# Vitis vinifera phosphoenolpyruvate carboxykinase (ATP) (VIT_16s0039g01680)

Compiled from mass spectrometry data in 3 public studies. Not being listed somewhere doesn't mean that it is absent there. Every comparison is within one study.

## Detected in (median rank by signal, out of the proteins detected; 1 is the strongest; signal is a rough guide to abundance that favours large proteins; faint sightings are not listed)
- leaf petiole (Vitis vinifera with Grapevine red blotch virus)  rank 350 of 4000 (1 study)
- leaf (Vitis vinifera with Grapevine red blotch virus)  rank 320 of 3000 (1 study)
- leaf  rank 320 of 2900 (1 study)
- leaf petiole  rank 400 of 3900 (1 study)
- young leaf  rank 570 of 2400 (1 study)
- berry skin  rank 390 of 1000 (1 study)
- young leaf (Vitis vinifera with Grapevine red blotch virus)  rank 610 of 2400 (1 study)
- berry mesocarp  rank 470 of 1400 (1 study)
- berry skin (Vitis vinifera with Vitis berlandieri with Vitis riparia)  rank 410 of 1000 (1 study)
- berry skin (Vitis vinifera with Vitis labrusca)  rank 410 of 820 (1 study)